== I79_022499 (NHP2-like protein 1), Cricetulus griseus ==

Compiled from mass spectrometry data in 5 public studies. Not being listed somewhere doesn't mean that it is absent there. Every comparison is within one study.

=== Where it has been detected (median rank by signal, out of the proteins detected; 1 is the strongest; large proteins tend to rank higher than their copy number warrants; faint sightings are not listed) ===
CHO-K1GS cells; rank 1500 of 4700 (1 study)
CHO-K1 cells; rank 1600 of 3700 (4 studies, 150 to 2100)

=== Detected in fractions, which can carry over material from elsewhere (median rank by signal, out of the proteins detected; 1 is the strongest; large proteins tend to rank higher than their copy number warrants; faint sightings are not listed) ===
CHO cells, subcellular fractions pooled; rank 660 of 4600 (1 study)

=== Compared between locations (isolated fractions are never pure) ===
Cricetulus griseus CHO-K1 cells | small extracellular vesicles vs microvesicles, late death phase | quantified only in MV late death (n=2)